## Pseudomonas aeruginosa wbpK, Probable NAD-dependent epimerase/dehydratase WbpK [Q9HZ81]

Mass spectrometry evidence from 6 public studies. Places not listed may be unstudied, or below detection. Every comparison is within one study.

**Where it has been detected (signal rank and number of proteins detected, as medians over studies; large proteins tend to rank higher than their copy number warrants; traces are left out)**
  cultured cells [rank 1300 of 3300 (5 studies, 1000 to 1600)]
  cultured cells (Pseudomonas aeruginosa with Pseudomonas phage phiKZ) [rank 1500 of 3000 (2 studies, 1300 to 1800)]
  intracellular in epithelial cells (Pseudomonas aeruginosa with Homo sapiens) [rank 2500 of 4200 (1 study)]